# Mus musculus Lsm2 – U6 snRNA-associated Sm-like protein LSm2 (entries 1 to 161 of 323)

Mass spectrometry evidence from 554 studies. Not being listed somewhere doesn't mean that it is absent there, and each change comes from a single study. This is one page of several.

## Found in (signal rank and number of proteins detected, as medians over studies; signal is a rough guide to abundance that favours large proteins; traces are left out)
- mini-oocytes: #220 of 6000 (1 study)
- pluripotent stem cells: #280 of 7000 (1 study)
- oocytes and preimplantation embryos: #290 of 2600 (1 study)
- inhibitory forebrain neurons: #390 of 3800 (1 study)
- Pfa1 cells: #450 of 4100 (1 study)
- γδT17 cells: #580 of 6100 (1 study)
- spleen T cells: #430 of 3300 (1 study)
- hematopoietic progenitor cells: #680 of 6600 (1 study)
- marginal zone B cells: #600 of 4900 (1 study)
- splenic marginal zone B cells: #600 of 4900 (1 study)
- peritoneal macrophages: #710 of 6800 (1 study)
- orthotopic ovarian tumor: #270 of 930 (1 study)
- calvarial osteoblasts: #620 of 4800 (1 study)
- thymus: #840 of 7800 (3 studies, 650 to 1100)
- full-grown oocytes: #540 of 3200 (2 studies, 300 to 780)
- 1-cell embryo: #440 of 2000 (2 studies, 300 to 580)
- MII oocytes: #620 of 3800 (4 studies, 160 to 1700)
- brain endothelial cells: #780 of 5500 (3 studies, 430 to 2100)
- 2-cell embryo: #470 of 1800 (2 studies, 430 to 510)
- microglia: #850 of 6000 (9 studies, middle half 780 to 1500)
- CGR8 cells: #860 of 6000 (1 study)
- cortical GFP-negative cells: #710 of 3900 (2 studies, 680 to 740)
- fetal liver HSPCs: #700 of 3800 (1 study)
- neuroblastoma tumor: #1100 of 8200 (2 studies, 940 to 1200)
- round spermatids: #940 of 6100 (2 studies, 420 to 1400)
- Hepa 1-6 cells: #950 of 6100 (2 studies, 660 to 1200)
- CD8+ T cells: #980 of 6500 (14 studies, middle half 810 to 1500)
- morula: #700 of 3300 (3 studies, 180 to 1500)
- activated B cells: #1100 of 7800 (2 studies, 940 to 1200)
- 4-cell embryo: #570 of 2000 (3 studies, 430 to 1500)
- rod photoreceptors: #410 of 1100 (1 study)
- retinal progenitor cells: #880 of 4700 (1 study)
- preMegE bone marrow progenitors: #840 of 4200 (1 study)
- preCFU-E bone marrow progenitors: #860 of 4400 (1 study)
- oocytes: #690 of 2800 (6 studies, 560 to 1500)
- metaphase II oocytes: #540 of 1600 (1 study)
- CD4+ T cells: #1000 of 6100 (9 studies, middle half 570 to 2400)
- iKras PDAC cells: #970 of 5100 (1 study)
- small cell lung cancer cells: #1000 of 5700 (1 study)
- C2C12 myoblasts: #570 of 1700 (1 study)
- BV-2 cells: #1100 of 6000 (5 studies, 830 to 1500)
- blastocyst: #920 of 4300 (4 studies, 710 to 2400)
- pancreatic cancer organoids: #1000 of 5100 (1 study)
- spermatocytes: #1200 of 7000 (1 study)
- MutuDC cells: #1200 of 6400 (1 study)
- spermatogonia: #1200 of 5900 (2 studies, 1100 to 1300)
- bone marrow pro/pre-B cells: #990 of 4200 (1 study)
- late 2-cell embryo: #1100 of 5200 (2 studies, 690 to 1500)
- 3T3-L1 adipocytes: #840 of 3000 (1 study)
- embryonic stem cells: #1100 of 5000 (24 studies, middle half 800 to 1700)
- dentate gyrus granule cell layer: #940 of 3700 (1 study)
- germinal vesicle oocytes: #950 of 3800 (2 studies, 530 to 1400)
- 8-cell embryo: #770 of 2400 (3 studies, 490 to 1800)
- blood progenitor cells: #1400 of 8300 (1 study)
- neural stem cells: #1000 of 4000 (3 studies, 950 to 1600)
- T cells: #1100 of 5100 (4 studies, 560 to 1600)
- forebrain excitatory neurons: #1100 of 4700 (1 study)
- activated splenocytes: #1100 of 5000 (1 study)
- splenic red pulp macrophages: #1300 of 6400 (1 study)
- activated T cells: #780 of 2300 (1 study)
- neocortex: #1200 of 5100 (1 study)
- bone marrow stromal cells: #470 of 800 (1 study)
- late 1-cell embryo: #1200 of 5200 (2 studies, 780 to 1700)
- kidney medullary cells: #1100 of 4200 (1 study)
- Hoxb8 progenitor cells: #1200 of 4800 (1 study)
- cytotoxic T cells: #1400 of 6600 (5 studies, 1300 to 1500)
- peritoneal exudate cells: #1200 of 4700 (1 study)
- pre-B cells: #980 of 3000 (2 studies, 330 to 1600)
- intestinal epithelial cells: #1500 of 7300 (1 study)
- naive CD4+ T cells: #1000 of 3100 (1 study)
- spleen: #1500 of 6300 (12 studies, middle half 1000 to 2200)
- natural killer cells: #1200 of 4600 (2 studies)
- primary myoblasts: #1300 of 5000 (2 studies, 850 to 1800)
- IMG microglial cells: #1600 of 7700 (2 studies, 1500 to 1700)
- somites: #1600 of 7500 (1 study)
- cone photoreceptors: #620 of 1100 (1 study)
- cortical cultures (Mus musculus with Human alphaherpesvirus 1): #1200 of 4100 (1 study)
- ovary: #1500 of 6900 (2 studies, 710 to 2400)
- leukemia stem cells: #1500 of 6100 (2 studies, 920 to 2000)
- pancreatic islets: #1400 of 5900 (5 studies, 1200 to 3600)
- mammary tumor cells: #990 of 2800 (2 studies, 730 to 1300)
- GT1-7 cells: #1200 of 3700 (1 study)
- B cells: #1500 of 6000 (3 studies, 1300 to 3600)
- pancreatic cancer cells: #1600 of 7100 (1 study)
- muscle stem cells: #1500 of 5900 (2 studies, 1400 to 1600)
- Neuro-2a cells: #1700 of 7200 (2 studies, 1200 to 2100)
- cultured microglia: #1700 of 7000 (1 study)
- LM3 cells: #1500 of 5800 (1 study)
- mIMCD-3 cells: #1400 of 5100 (2 studies, 1000 to 1800)
- lung fibroblasts: #1700 of 7100 (1 study)
- head: #1500 of 5800 (1 study)
- anterior presomitic mesoderm: #1800 of 7500 (1 study)
- embryo: #1500 of 5400 (2 studies, 1200 to 1800)
- splenic CD4+ T cells: #840 of 1700 (1 study)
- embryonic cerebral cortex: #1600 of 6200 (2 studies, 1300 to 2000)
- LSK hematopoietic stem and progenitor cells: #800 of 1500 (1 study)
- Hoxb8-derived neutrophils: #1300 of 3900 (1 study)
- bone marrow: #1800 of 7600 (2 studies, 1800 to 1900)
- neural progenitor cells: #1000 of 2400 (3 studies, 670 to 2000)
- B16 cells: #1600 of 5600 (1 study)
- cortical cultures: #1400 of 4200 (1 study)
- retina: #1400 of 4500 (12 studies, middle half 1300 to 1900)
- cerebellum: #1600 of 5700 (8 studies, middle half 1100 to 2000)
- LLC cells: #1600 of 5500 (1 study)
- peritoneal mast cells: #1500 of 4700 (1 study)
- small intestine epithelium: #1400 of 4200 (2 studies, 1200 to 1700)
- naive CD8+ T cells: #1500 of 4700 (2 studies)
- bone marrow-derived macrophages: #1700 of 6200 (8 studies, middle half 1600 to 1900)
- Hoxb8-derived macrophages: #1600 of 5100 (2 studies)
- posterior presomitic mesoderm: #1900 of 7400 (1 study)
- spinal cord macrophages: #2100 of 8400 (1 study)
- reticulocytes: #990 of 1900 (1 study)
- embryonic fibroblasts: #1600 of 4800 (24 studies, middle half 1200 to 2000)
- AML12 cells: #1500 of 4100 (3 studies, 1400 to 2400)
- muscle satellite cells: #1200 of 2700 (1 study)
- hepatoma cells: #2100 of 8600 (1 study)
- hippocampal CA pyramidal cell layer: #1400 of 3800 (1 study)
- cochlea: #900 of 1500 (1 study)
- induced regulatory T cells: #1400 of 3800 (1 study)
- glomerulus: #1700 of 5300 (2 studies, 1100 to 2400)
- peripheral nerve: #1300 of 2900 (1 study)
- intestinal organoids: #1700 of 5300 (2 studies, 1200 to 2200)
- liver-recruited macrophages: #1600 of 4600 (1 study)
- cortical thymic epithelial cells: #1300 of 2900 (1 study)
- dorsal root ganglion: #2100 of 7900 (3 studies, 1800 to 3300)
- fibroblasts: #1900 of 6400 (2 studies, 810 to 3000)
- MPC3 cells: #1200 of 2500 (1 study)
- tenocytes: #1900 of 6200 (1 study)
- testis: #1700 of 5200 (9 studies, middle half 1000 to 2300)
- bone marrow monocytes: #1600 of 4100 (1 study)
- jejunum: #1800 of 5400 (3 studies, 1300 to 2400)
- blood basophils: #1500 of 3700 (1 study)
- neural retina: #1900 of 6200 (2 studies, 1400 to 2500)
- pancreatic epithelial cells: #1800 of 5400 (1 study)
- lung neutrophils: #1600 of 4000 (2 studies, 1100 to 2000)
- astrocytes: #2100 of 6800 (2 studies, 740 to 3400)
- mast cells: #2100 of 6600 (1 study)
- B16-F10 cells: #2200 of 7400 (1 study)
- dorsal root ganglion macrophages: #1100 of 1900 (1 study)
- large intestine: #2200 of 7300 (1 study)
- ear dermis: #1100 of 2000 (1 study)
- gastruloids: #1800 of 5000 (1 study)
- hepatocytes: #2100 of 6600 (3 studies, 770 to 4000)
- C2C12 cells: #2000 of 6100 (2 studies, 1300 to 2800)
- cortex: #1700 of 4200 (3 studies, 1500 to 2800)
- NIH-3T3 cells: #1700 of 4300 (7 studies, 540 to 2500)
- bone marrow-derived dendritic cells: #1500 of 3200 (1 study)
- small intestine: #2000 of 6000 (2 studies, 1800 to 2300)
- back skin dermis: #1200 of 1900 (1 study)
- Th17 cells: #1800 of 4600 (2 studies, 1000 to 2600)
- NCU10K cells: #1600 of 3600 (1 study)
- cardiac outflow tract: #2100 of 6200 (1 study)
- preosteoclasts: #2000 of 5600 (1 study)
- back skin: #1600 of 3600 (1 study)
- paw skin: #2300 of 6900 (2 studies, 1700 to 2800)
- aorta: #1800 of 4200 (2 studies, 1700 to 1800)
- sciatic nerve: #2200 of 6400 (5 studies, 1100 to 3600)
- lens: #1500 of 3200 (1 study)
- pancreas: #2400 of 7400 (2 studies, 1800 to 2900)
- bone marrow neutrophils: #1800 of 4000 (3 studies, 1100 to 1900)
- cortical neurons (Mus musculus with West Nile virus): #1900 of 4800 (1 study)